**APZ42_013553 (Eukaryotic peptide chain release factor subunit 1) in Daphnia magna**

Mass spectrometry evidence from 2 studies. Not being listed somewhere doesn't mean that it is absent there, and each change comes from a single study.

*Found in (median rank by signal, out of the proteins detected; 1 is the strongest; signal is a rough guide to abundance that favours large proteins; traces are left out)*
• whole body [#700 of 4400 (1 study)]
• gut [#840 of 5000 (1 study)]
• whole organism [#860 of 2300 (1 study)]